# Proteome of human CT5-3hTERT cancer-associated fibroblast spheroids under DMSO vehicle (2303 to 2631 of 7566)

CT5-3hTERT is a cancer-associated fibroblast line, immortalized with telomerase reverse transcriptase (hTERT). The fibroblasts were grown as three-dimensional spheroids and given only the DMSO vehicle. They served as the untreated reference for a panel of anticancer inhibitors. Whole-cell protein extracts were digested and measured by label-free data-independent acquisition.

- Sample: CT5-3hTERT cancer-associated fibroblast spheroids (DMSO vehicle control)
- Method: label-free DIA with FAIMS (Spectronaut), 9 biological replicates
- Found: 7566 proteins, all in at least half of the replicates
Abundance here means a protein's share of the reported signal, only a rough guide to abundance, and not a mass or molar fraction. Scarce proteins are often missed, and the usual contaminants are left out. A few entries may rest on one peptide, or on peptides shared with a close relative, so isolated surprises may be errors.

- TMED2 – Transmembrane emp24 domain-containing protein 2 [Q15363]: 43 ppm
- PARN – Poly(A)-specific ribonuclease PARN [O95453]: 43 ppm
- UBR5 – E3 ubiquitin-protein ligase UBR5 [O95071]: 43 ppm
- VPS45 – Vacuolar protein sorting-associated protein 45 [Q9NRW7]: 43 ppm
- TIMMDC1 – Complex I assembly factor TIMMDC1, mitochondrial [Q9NPL8]: 43 ppm
- CLUH – Clustered mitochondria protein homolog [O75153]: 43 ppm
- MAPK14 – Mitogen-activated protein kinase 14 [Q16539]: 43 ppm
- VIRMA – Protein virilizer homolog [Q69YN4]: 43 ppm
- RAP2B – Ras-related protein Rap-2b [P61225]: 43 ppm
- GMPR2 – GMP reductase 2 [Q9P2T1]: 43 ppm
- RPL22 – Large ribosomal subunit protein eL22 [P35268]: 43 ppm
- EXOC2 – Exocyst complex component 2 [Q96KP1]: 43 ppm
- USP10 – Ubiquitin carboxyl-terminal hydrolase 10 [Q14694]: 43 ppm
- HSPA14 – Heat shock 70 kDa protein 14 [Q0VDF9]: 43 ppm
- NUP88 – Nuclear pore complex protein Nup88 [Q99567]: 43 ppm
- BZW2 – eIF5-mimic protein 1 [Q9Y6E2]: 43 ppm
- ARAF – Serine/threonine-protein kinase A-Raf [P10398]: 43 ppm
- GM2A – Ganglioside GM2 activator [P17900]: 43 ppm
- CSTF3 – Cleavage stimulation factor subunit 3 [Q12996]: 43 ppm
- ASCC3 – Activating signal cointegrator 1 complex subunit 3 [Q8N3C0]: 43 ppm
- ADGRL2 – Adhesion G protein-coupled receptor L2 [O95490]: 43 ppm
- CMBL – Carboxymethylenebutenolidase homolog [Q96DG6]: 43 ppm
- SMPD4 – Sphingomyelin phosphodiesterase 4 [Q9NXE4]: 43 ppm
- DDX27 – Probable ATP-dependent RNA helicase DDX27 [Q96GQ7]: 42 ppm
- COL3A1 – Collagen alpha-1(III) chain [P02461]: 42 ppm
- HOOK3 – Protein Hook homolog 3 [Q86VS8]: 42 ppm
- MRPL10 – Large ribosomal subunit protein uL10m [Q7Z7H8]: 42 ppm
- TIMM23 – Mitochondrial import inner membrane translocase subunit Tim23 [O14925]: 42 ppm
- UBE2H – Ubiquitin-conjugating enzyme E2 H [P62256]: 42 ppm
- NDUFA4 – Cytochrome c oxidase subunit NDUFA4 [O00483]: 42 ppm
- PWP2 – Periodic tryptophan protein 2 homolog [Q15269]: 42 ppm
- MTX2 – Metaxin-2 [O75431]: 42 ppm
- NDRG1 – Protein NDRG1 [Q92597]: 42 ppm
- LIN7A – Protein lin-7 homolog A [O14910]: 42 ppm
- PTK2 – Focal adhesion kinase 1 [Q05397]: 42 ppm
- CSK – Tyrosine-protein kinase CSK [P41240]: 42 ppm
- STAMBP – STAM-binding protein [O95630]: 42 ppm
- NIPSNAP2 – Protein NipSnap homolog 2 [O75323]: 42 ppm
- UBE2E3/UBE2E2 – Ubiquitin-conjugating enzyme E2 E3 [Q969T4]: 42 ppm
- NHLRC2 – NHL repeat-containing protein 2 [Q8NBF2]: 42 ppm
- SLC25A29 – Mitochondrial basic amino acids transporter [Q8N8R3]: 42 ppm
- VPS11 – Vacuolar protein sorting-associated protein 11 homolog [Q9H270]: 42 ppm
- ATRAID – All-trans retinoic acid-induced differentiation factor [Q6UW56]: 42 ppm
- ERGIC2 – Endoplasmic reticulum-Golgi intermediate compartment protein 2 [Q96RQ1]: 41 ppm
- ITPR3 – Inositol 1,4,5-trisphosphate-gated calcium channel ITPR3 [Q14573]: 41 ppm
- TBPL1 – TATA box-binding protein-like 1 [P62380]: 41 ppm
- MSRA – Mitochondrial peptide methionine sulfoxide reductase [Q9UJ68]: 41 ppm
- ADSL – Adenylosuccinate lyase [P30566]: 41 ppm
- WDR44 – WD repeat-containing protein 44 [Q5JSH3]: 41 ppm
- PTRH2 – Peptidyl-tRNA hydrolase 2, mitochondrial [Q9Y3E5]: 41 ppm
- THUMPD1 – THUMP domain-containing protein 1 [Q9NXG2]: 41 ppm
- KPNA1 – Importin subunit alpha-5 [P52294]: 41 ppm
- IL33 – Interleukin-33 [O95760]: 41 ppm
- SRC – Proto-oncogene tyrosine-protein kinase Src [P12931]: 41 ppm
- UBXN6 – UBX domain-containing protein 6 [Q9BZV1]: 41 ppm
- OPA3 – Optic atrophy 3 protein [Q9H6K4]: 41 ppm
- ZNF638 – Zinc finger protein 638 [Q14966]: 41 ppm
- THOC2 – THO complex subunit 2 [Q8NI27]: 41 ppm
- ARL6IP4 – ADP-ribosylation factor-like protein 6-interacting protein 4 [Q66PJ3]: 41 ppm
- PLPP3 – Phospholipid phosphatase 3 [O14495]: 41 ppm
- PDXP – Chronophin [Q96GD0]: 41 ppm
- RBM28 – RNA-binding protein 28 [Q9NW13]: 41 ppm
- PACS1 – Phosphofurin acidic cluster sorting protein 1 [Q6VY07]: 41 ppm
- RAP1A – Ras-related protein Rap-1A [P62834]: 41 ppm
- MBLAC2 – Acyl-coenzyme A thioesterase MBLAC2 [Q68D91]: 41 ppm
- TRIP10 – Cdc42-interacting protein 4 [Q15642]: 41 ppm
- COASY – Bifunctional coenzyme A synthase [Q13057]: 41 ppm
- SNRPD1 – Small nuclear ribonucleoprotein Sm D1 [P62314]: 41 ppm
- NEK7 – Serine/threonine-protein kinase Nek7 [Q8TDX7]: 41 ppm
- VKORC1 – Vitamin K epoxide reductase complex subunit 1 [Q9BQB6]: 41 ppm
- MRPS9 – Small ribosomal subunit protein uS9m [P82933]: 41 ppm
- NDUFB5 – NADH dehydrogenase [ubiquinone] 1 beta subcomplex subunit 5, mitochondrial [O43674]: 41 ppm
- EXOC4 – Exocyst complex component 4 [Q96A65]: 41 ppm
- KPNA4 – Importin subunit alpha-3 [O00629]: 41 ppm
- PPCS – Phosphopantothenate--cysteine ligase [Q9HAB8]: 41 ppm
- ATE1 – Arginyl-tRNA--protein transferase 1 [O95260]: 41 ppm
- BLVRB – Flavin reductase (NADPH) [P30043]: 41 ppm
- GALC – Galactocerebrosidase [P54803]: 41 ppm
- CAV2 – Caveolin-2 [P51636]: 41 ppm
- BYSL – Bystin [Q13895]: 41 ppm
- RAD21 – Double-strand-break repair protein rad21 homolog [O60216]: 41 ppm
- SCLY – Selenocysteine lyase [Q96I15]: 40 ppm
- WASL – Actin nucleation-promoting factor WASL [O00401]: 40 ppm
- CASP3 – Caspase-3 [P42574]: 40 ppm
- EARS2 – Nondiscriminating glutamyl-tRNA synthetase EARS2, mitochondrial [Q5JPH6]: 40 ppm
- MAPRE2 – Microtubule-associated protein RP/EB family member 2 [Q15555]: 40 ppm
- COL1A1 – Collagen alpha-1(I) chain [P02452]: 40 ppm
- SMPD1 – Sphingomyelin phosphodiesterase [P17405]: 40 ppm
- SUPT5H – Transcription elongation factor SPT5 [O00267]: 40 ppm
- MAIP1 – m-AAA protease-interacting protein 1, mitochondrial [Q8WWC4]: 40 ppm
- MEPCE – 7SK snRNA methylphosphate capping enzyme [Q7L2J0]: 40 ppm
- CASP1 – Caspase-1 [P29466]: 40 ppm
- COQ6 – Ubiquinone biosynthesis monooxygenase COQ6, mitochondrial [Q9Y2Z9]: 40 ppm
- PMM2 – Phosphomannomutase 2 [O15305]: 40 ppm
- SEC23B – Protein transport protein Sec23B [Q15437]: 40 ppm
- KDSR – 3-ketodihydrosphingosine reductase [Q06136]: 40 ppm
- LIG3 – DNA ligase 3 [P49916]: 40 ppm
- MRPL54 – Large ribosomal subunit protein mL54 [Q6P161]: 40 ppm
- GALNS – N-acetylgalactosamine-6-sulfatase [P34059]: 40 ppm
- FKBP15 – FK506-binding protein 15 [Q5T1M5]: 40 ppm
- MRRF – Ribosome-recycling factor, mitochondrial [Q96E11]: 40 ppm
- MCMBP – Mini-chromosome maintenance complex-binding protein [Q9BTE3]: 40 ppm
- TRAPPC4 – Trafficking protein particle complex subunit 4 [Q9Y296]: 40 ppm
- GRN – Progranulin [P28799]: 40 ppm
- TACC2 – Transforming acidic coiled-coil-containing protein 2 [O95359]: 40 ppm
- TMEM256 – Transmembrane protein 256 [Q8N2U0]: 40 ppm
- RPA2 – Replication protein A 32 kDa subunit [P15927]: 40 ppm
- PIP4K2A – Phosphatidylinositol 5-phosphate 4-kinase type-2 alpha [P48426]: 40 ppm
- SERPINB2 – Plasminogen activator inhibitor 2 [P05120]: 40 ppm
- KLC2 – Kinesin light chain 2 [Q9H0B6]: 40 ppm
- PAPOLA – Poly(A) polymerase alpha [P51003]: 40 ppm
- CHMP3 – Charged multivesicular body protein 3 [Q9Y3E7]: 40 ppm
- OVCA2 – Esterase OVCA2 [Q8WZ82]: 40 ppm
- BROX – BRO1 domain-containing protein BROX [Q5VW32]: 40 ppm
- EMP3 – Epithelial membrane protein 3 [P54852]: 40 ppm
- TPMT – Thiopurine S-methyltransferase [P51580]: 40 ppm
- WIPI2 – WD repeat domain phosphoinositide-interacting protein 2 [Q9Y4P8]: 40 ppm
- SAFB2 – Scaffold attachment factor B2 [Q14151]: 39 ppm
- ACY1 – Aminoacylase-1 [Q03154]: 39 ppm
- MAK16 – Protein MAK16 homolog [Q9BXY0]: 39 ppm
- JUNB – Transcription factor JunB [P17275]: 39 ppm
- PIK3R4 – Phosphoinositide 3-kinase regulatory subunit 4 [Q99570]: 39 ppm
- BAZ1B – Tyrosine-protein kinase BAZ1B [Q9UIG0]: 39 ppm
- GBP2 – Guanylate-binding protein 2 [P32456]: 39 ppm
- TOR1AIP2 – Torsin-1A-interacting protein 2 [Q8NFQ8]: 39 ppm
- RIPK1 – Receptor-interacting serine/threonine-protein kinase 1 [Q13546]: 39 ppm
- AGO3 – Protein argonaute-3 [Q9H9G7]: 39 ppm
- LMAN2L – VIP36-like protein [Q9H0V9]: 39 ppm
- DAB2 – Disabled homolog 2 [P98082]: 39 ppm
- MGST1 – Microsomal glutathione S-transferase 1 [P10620]: 39 ppm
- SIN3A – Paired amphipathic helix protein Sin3a [Q96ST3]: 39 ppm
- ARFGAP1 – ADP-ribosylation factor GTPase-activating protein 1 [Q8N6T3]: 39 ppm
- ERLIN1 – Erlin-1 [O75477]: 39 ppm
- KRR1 – KRR1 small subunit processome component homolog [Q13601]: 39 ppm
- RUSF1 – RUS family member 1 [Q96GQ5]: 39 ppm
- KGD4 – Alpha-ketoglutarate dehydrogenase component 4 [P82909]: 39 ppm
- GALM – Galactose mutarotase [Q96C23]: 39 ppm
- LRRC8A – Volume-regulated anion channel subunit LRRC8A [Q8IWT6]: 39 ppm
- PGGT1B – Geranylgeranyl transferase type-1 subunit beta [P53609]: 39 ppm
- CDC42BPA – Serine/threonine-protein kinase MRCK alpha [Q5VT25]: 39 ppm
- MAP4K5 – Mitogen-activated protein kinase kinase kinase kinase 5 [Q9Y4K4]: 39 ppm
- MCM6 – DNA replication licensing factor MCM6 [Q14566]: 39 ppm
- STK3 – Serine/threonine-protein kinase 3 [Q13188]: 39 ppm
- EHD4 – EH domain-containing protein 4 [Q9H223]: 39 ppm
- MRPS26 – Small ribosomal subunit protein mS26 [Q9BYN8]: 39 ppm
- DIAPH2 – Protein diaphanous homolog 2 [O60879]: 39 ppm
- RFX2 – DNA-binding protein RFX2 [P48378]: 39 ppm
- RCL1 – RNA 3'-terminal phosphate cyclase-like protein [Q9Y2P8]: 39 ppm
- AUP1 – Lipid droplet-regulating VLDL assembly factor AUP1 [Q9Y679]: 39 ppm
- FNTA – Protein farnesyltransferase/geranylgeranyltransferase type-1 subunit alpha [P49354]: 39 ppm
- SP100 – Nuclear autoantigen Sp-100 [P23497]: 39 ppm
- PHPT1 – 14 kDa phosphohistidine phosphatase [Q9NRX4]: 39 ppm
- TRMT1 – tRNA (guanine(26)-N(2))-dimethyltransferase [Q9NXH9]: 39 ppm
- SPAG9 – C-Jun-amino-terminal kinase-interacting protein 4 [O60271]: 39 ppm
- SMARCD2 – SWI/SNF-related matrix-associated actin-dependent regulator of chromatin subfamily D member 2 [Q92925]: 39 ppm
- PLRG1 – Pleiotropic regulator 1 [O43660]: 39 ppm
- FAM98A – Protein FAM98A [Q8NCA5]: 39 ppm
- AFAP1L2 – Actin filament-associated protein 1-like 2 [Q8N4X5]: 39 ppm
- HECTD1 – E3 ubiquitin-protein ligase HECTD1 [Q9ULT8]: 39 ppm
- CNIH4 – Protein cornichon homolog 4 [Q9P003]: 39 ppm
- AAK1 – AP2-associated protein kinase 1 [Q2M2I8]: 39 ppm
- CPSF1 – Cleavage and polyadenylation specificity factor subunit 1 [Q10570]: 39 ppm
- EPS15 – Epidermal growth factor receptor substrate 15 [P42566]: 39 ppm
- MTX1 – Metaxin-1 [Q13505]: 39 ppm
- LSM2 – U6 snRNA-associated Sm-like protein LSm2 [Q9Y333]: 38 ppm
- ENSA – Alpha-endosulfine [O43768]: 38 ppm
- ISG15 – Ubiquitin-like protein ISG15 [P05161]: 38 ppm
- PTBP2 – Polypyrimidine tract-binding protein 2 [Q9UKA9]: 38 ppm
- RBM10 – RNA-binding protein 10 [P98175]: 38 ppm
- ABHD11 – sn-1-specific diacylglycerol lipase ABHD11 [Q8NFV4]: 38 ppm
- RBM12B – RNA-binding protein 12B [Q8IXT5]: 38 ppm
- SOAT1 – Sterol O-acyltransferase 1 [P35610]: 38 ppm
- ELOC – Elongin-C [Q15369]: 38 ppm
- WASHC2A – WASH complex subunit 2A [Q641Q2]: 38 ppm
- NOL9 – Polynucleotide 5'-hydroxyl-kinase NOL9 [Q5SY16]: 38 ppm
- UBA7 – Ubiquitin-like modifier-activating enzyme 7 [P41226]: 38 ppm
- STAG2 – Cohesin subunit SA-2 [Q8N3U4]: 38 ppm
- SEPTIN10 – Septin-10 [Q9P0V9]: 38 ppm
- TGFB1I1 – Transforming growth factor beta-1-induced transcript 1 protein [O43294]: 38 ppm
- COX6B1 – Cytochrome c oxidase subunit 6B1 [P14854]: 38 ppm
- TNS2 – Tensin-2 [Q63HR2]: 38 ppm
- LAS1L – Ribosomal biogenesis protein LAS1L [Q9Y4W2]: 38 ppm
- KIRREL1 – Kin of IRRE-like protein 1 [Q96J84]: 38 ppm
- UTP6 – U3 small nucleolar RNA-associated protein 6 homolog [Q9NYH9]: 38 ppm
- ANGPTL2 – Angiopoietin-related protein 2 [Q9UKU9]: 38 ppm
- BCS1L – Mitochondrial chaperone BCS1 [Q9Y276]: 38 ppm
- NIF3L1 – NIF3-like protein 1 [Q9GZT8]: 38 ppm
- AMPD3 – AMP deaminase 3 [Q01432]: 38 ppm
- CD81 – CD81 antigen [P60033]: 38 ppm
- PTK7 – Inactive tyrosine-protein kinase 7 [Q13308]: 38 ppm
- NCBP2 – Nuclear cap-binding protein subunit 2 [P52298]: 38 ppm
- STUB1 – E3 ubiquitin-protein ligase CHIP [Q9UNE7]: 38 ppm
- RRM2B – Ribonucleoside-diphosphate reductase subunit M2 B [Q7LG56]: 38 ppm
- OGFR – Opioid growth factor receptor [Q9NZT2]: 38 ppm
- NEDD8 – Ubiquitin-like protein NEDD8 [Q15843]: 38 ppm
- DAPK3 – Death-associated protein kinase 3 [O43293]: 38 ppm
- GIGYF2 – GRB10-interacting GYF protein 2 [Q6Y7W6]: 38 ppm
- TMT1A – Thiol S-methyltransferase TMT1A [Q9H8H3]: 38 ppm
- RFT1 – Man(5)GlcNAc(2)-PP-dolichol translocation protein RFT1 [Q96AA3]: 38 ppm
- CD55 – Complement decay-accelerating factor [P08174]: 38 ppm
- LAMB2 – Laminin subunit beta-2 [P55268]: 37 ppm
- NHERF1 – Na(+)/H(+) exchange regulatory cofactor NHE-RF1 [O14745]: 37 ppm
- MAP2K3 – Dual specificity mitogen-activated protein kinase kinase 3 [P46734]: 37 ppm
- MRPL4 – Large ribosomal subunit protein uL4m [Q9BYD3]: 37 ppm
- CCDC71L – Coiled-coil domain-containing protein 71L [Q8N9Z2]: 37 ppm
- DDX47 – Probable ATP-dependent RNA helicase DDX47 [Q9H0S4]: 37 ppm
- SNAP29 – Synaptosomal-associated protein 29 [O95721]: 37 ppm
- BCCIP – BRCA2 and CDKN1A-interacting protein [Q9P287]: 37 ppm
- TJP2 – Tight junction protein 2 [Q9UDY2]: 37 ppm
- FBXO22 – F-box only protein 22 [Q8NEZ5]: 37 ppm
- ITGB3 – Integrin beta-3 [P05106]: 37 ppm
- SAR1B – Small COPII coat GTPase SAR1B [Q9Y6B6]: 37 ppm
- SH3GLB2 – Endophilin-B2 [Q9NR46]: 37 ppm
- SYMPK – Symplekin [Q92797]: 37 ppm
- GAK – Cyclin-G-associated kinase [O14976]: 37 ppm
- OGT – UDP-N-acetylglucosamine--peptide N-acetylglucosaminyltransferase 110 kDa subunit [O15294]: 37 ppm
- SARM1 – NAD(+) hydrolase SARM1 [Q6SZW1]: 37 ppm
- WDR3 – WD repeat-containing protein 3 [Q9UNX4]: 37 ppm
- MXRA8 – Matrix remodeling-associated protein 8 [Q9BRK3]: 37 ppm
- POGLUT3 – Protein O-glucosyltransferase 3 [Q7Z4H8]: 37 ppm
- NARS2 – Asparaginyl-tRNA synthetase [Q96I59]: 37 ppm
- CSRP2 – Cysteine and glycine-rich protein 2 [Q16527]: 37 ppm
- SRXN1 – Sulfiredoxin-1 [Q9BYN0]: 37 ppm
- KDELR3 – ER lumen protein-retaining receptor 3 [O43731]: 37 ppm
- BUD23 – 18S rRNA (guanine-N(7))-methyltransferase [O43709]: 37 ppm
- HSPA4L – Heat shock 70 kDa protein 4L [O95757]: 37 ppm
- CDK9 – Cyclin-dependent kinase 9 [P50750]: 37 ppm
- AGTRAP – Type-1 angiotensin II receptor-associated protein [Q6RW13]: 37 ppm
- RIPK2 – Receptor-interacting serine/threonine-protein kinase 2 [O43353]: 37 ppm
- VWA8 – von Willebrand factor A domain-containing protein 8 [A3KMH1]: 37 ppm
- TRAPPC3 – Trafficking protein particle complex subunit 3 [O43617]: 37 ppm
- AKAP8L – A-kinase anchor protein 8-like [Q9ULX6]: 37 ppm
- GIT2 – ARF GTPase-activating protein GIT2 [Q14161]: 37 ppm
- MRPL14 – Large ribosomal subunit protein uL14m [Q6P1L8]: 37 ppm
- APP – Amyloid-beta precursor protein [P05067]: 37 ppm
- FCSK – L-fucose kinase [Q8N0W3]: 37 ppm
- PLAU – Urokinase-type plasminogen activator [P00749]: 37 ppm
- MRPS12 – Small ribosomal subunit protein uS12m [O15235]: 37 ppm
- ARL6IP1 – ADP-ribosylation factor-like protein 6-interacting protein 1 [Q15041]: 37 ppm
- RPL29 – Large ribosomal subunit protein eL29 [P47914]: 36 ppm
- GALK2 – N-acetylgalactosamine kinase [Q01415]: 36 ppm
- WDR5 – WD repeat-containing protein 5 [P61964]: 36 ppm
- CAMK1 – Calcium/calmodulin-dependent protein kinase type 1 [Q14012]: 36 ppm
- CDK5 – Cyclin-dependent kinase 5 [Q00535]: 36 ppm
- MYO18A – Unconventional myosin-XVIIIa [Q92614]: 36 ppm
- STAG1 – Cohesin subunit SA-1 [Q8WVM7]: 36 ppm
- HMGN1 – Non-histone chromosomal protein HMG-14 [P05114]: 36 ppm
- DENND2B – DENN domain-containing protein 2B [P78524]: 36 ppm
- BCAT2 – Branched-chain-amino-acid aminotransferase, mitochondrial [O15382]: 36 ppm
- TAF15 – TATA-binding protein-associated factor 2N [Q92804]: 36 ppm
- PMVK – Phosphomevalonate kinase [Q15126]: 36 ppm
- DCAF8 – DDB1- and CUL4-associated factor 8 [Q5TAQ9]: 36 ppm
- PSMB10 – Proteasome subunit beta type-10 [P40306]: 36 ppm
- MIPEP – Mitochondrial intermediate peptidase [Q99797]: 36 ppm
- SYNJ2BP – Synaptojanin-2-binding protein [P57105]: 36 ppm
- MPI – Mannose-6-phosphate isomerase [P34949]: 36 ppm
- C11orf98 – Uncharacterized protein C11orf98 [E9PRG8]: 36 ppm
- WIPI1 – WD repeat domain phosphoinositide-interacting protein 1 [Q5MNZ9]: 36 ppm
- SMN1 – Survival motor neuron protein [Q16637]: 36 ppm
- ARIH1 – E3 ubiquitin-protein ligase ARIH1 [Q9Y4X5]: 36 ppm
- ECM1 – Extracellular matrix protein 1 [Q16610]: 36 ppm
- PSME4 – Proteasome activator complex subunit 4 [Q14997]: 36 ppm
- XRCC1 – DNA repair protein XRCC1 [P18887]: 36 ppm
- IL6ST – Interleukin-6 receptor subunit beta [P40189]: 36 ppm
- UBXN4 – UBX domain-containing protein 4 [Q92575]: 36 ppm
- NQO2 – Ribosyldihydronicotinamide dehydrogenase [quinone] [P16083]: 36 ppm
- WBP11 – WW domain-binding protein 11 [Q9Y2W2]: 36 ppm
- GNL2 – Nucleolar GTP-binding protein 2 [Q13823]: 36 ppm
- COA3 – Cytochrome c oxidase assembly factor 3 homolog, mitochondrial [Q9Y2R0]: 36 ppm
- TAMM41 – Phosphatidate cytidylyltransferase, mitochondrial [Q96BW9]: 36 ppm
- SELENOH – Selenoprotein H [Q8IZQ5]: 36 ppm
- BRD4 – Bromodomain-containing protein 4 [O60885]: 36 ppm
- RP2 – Protein XRP2 [O75695]: 36 ppm
- RABGGTA – Geranylgeranyl transferase type-2 subunit alpha [Q92696]: 36 ppm
- COMT – Catechol O-methyltransferase [P21964]: 36 ppm
- AGPAT1 – 1-acyl-sn-glycerol-3-phosphate acyltransferase alpha [Q99943]: 36 ppm
- DIAPH1 – Protein diaphanous homolog 1 [O60610]: 36 ppm
- CDH13 – Cadherin-13 [P55290]: 36 ppm
- NUP62 – Nuclear pore glycoprotein p62 [P37198]: 36 ppm
- FNBP1 – Formin-binding protein 1 [Q96RU3]: 36 ppm
- AK4 – Adenylate kinase 4, mitochondrial [P27144]: 36 ppm
- DNAH1 – Dynein axonemal heavy chain 1 [Q9P2D7]: 36 ppm
- TRRAP – Transformation/transcription domain-associated protein [Q9Y4A5]: 36 ppm
- UPF2 – Regulator of nonsense transcripts 2 [Q9HAU5]: 36 ppm
- MAPRE3 – Microtubule-associated protein RP/EB family member 3 [Q9UPY8]: 35 ppm
- DOCK5 – Dedicator of cytokinesis protein 5 [Q9H7D0]: 35 ppm
- GATD1 – Glutamine amidotransferase-like class 1 domain-containing protein 1 [Q8NB37]: 35 ppm
- PIP4K2C – Phosphatidylinositol 5-phosphate 4-kinase type-2 gamma [Q8TBX8]: 35 ppm
- ACOT8 – Acyl-coenzyme A thioesterase 8 [O14734]: 35 ppm
- ALG13 – UDP-N-acetylglucosamine transferase subunit ALG13 [Q9NP73]: 35 ppm
- RBM25 – RNA-binding protein 25 [P49756]: 35 ppm
- AGAP3 – Arf-GAP with GTPase, ANK repeat and PH domain-containing protein 3 [Q96P47]: 35 ppm
- PNMA3 – Paraneoplastic antigen Ma3 [Q9UL41]: 35 ppm
- FAHD2A – Oxaloacetate tautomerase FAHD2A, mitochondrial [Q96GK7]: 35 ppm
- TUBB2A – Tubulin beta-2A chain [Q13885]: 35 ppm
- AHCTF1 – Protein ELYS [Q8WYP5]: 35 ppm
- C4A – Complement C4-A [P0C0L4]: 35 ppm
- CDC42BPB – Serine/threonine-protein kinase MRCK beta [Q9Y5S2]: 35 ppm
- LRCH3 – DISP complex protein LRCH3 [Q96II8]: 35 ppm
- C1S – Complement C1s subcomponent [P09871]: 35 ppm
- PLIN2 – Perilipin-2 [Q99541]: 35 ppm
- TCEAL3 – Transcription elongation factor A protein-like 3 [Q969E4]: 35 ppm
- QPCTL – Glutaminyl-peptide cyclotransferase-like protein [Q9NXS2]: 35 ppm
- MICOS13 – MICOS complex subunit MIC13 [Q5XKP0]: 35 ppm
- EXOG – Nuclease EXOG, mitochondrial [Q9Y2C4]: 35 ppm
- AKAP8 – A-kinase anchor protein 8 [O43823]: 35 ppm
- RND3 – Rho-related GTP-binding protein RhoE [P61587]: 35 ppm
- WDR46 – WD repeat-containing protein 46 [O15213]: 35 ppm
- SDF2 – Stromal cell-derived factor 2 [Q99470]: 35 ppm
- DDB2 – DNA damage-binding protein 2 [Q92466]: 35 ppm
- ANTXR2 – Anthrax toxin receptor 2 [P58335]: 35 ppm
- DNAJC11 – DnaJ homolog subfamily C member 11 [Q9NVH1]: 35 ppm
- SMAP2 – Stromal membrane-associated protein 2 [Q8WU79]: 35 ppm
- NOP16 – Nucleolar protein 16 [Q9Y3C1]: 35 ppm
- XPOT – Exportin-T [O43592]: 35 ppm
- CLTA – Clathrin light chain A [P09496]: 35 ppm
- CNOT3 – CCR4-NOT transcription complex subunit 3 [O75175]: 35 ppm
- TRIP6 – Thyroid receptor-interacting protein 6 [Q15654]: 35 ppm
- SLC16A2 – Monocarboxylate transporter 8 [P36021]: 35 ppm
- NXN – Nucleoredoxin [Q6DKJ4]: 35 ppm
- JMJD7 – Bifunctional peptidase and (3S)-lysyl hydroxylase JMJD7 [P0C870]: 35 ppm
- PPT1 – Palmitoyl-protein thioesterase 1 [P50897]: 34 ppm
- VTI1A – Vesicle transport through interaction with t-SNAREs homolog 1A [Q96AJ9]: 34 ppm
- TOR1B – Torsin-1B [O14657]: 34 ppm
- TATDN1 – Deoxyribonuclease TATDN1 [Q6P1N9]: 34 ppm
- GAL3ST4 – Galactose-3-O-sulfotransferase 4 [Q96RP7]: 34 ppm
- GOLGA4 – Golgin subfamily A member 4 [Q13439]: 34 ppm
- MRPL55 – Large ribosomal subunit protein mL55 [Q7Z7F7]: 34 ppm
- BASP1 – Brain acid soluble protein 1 [P80723]: 34 ppm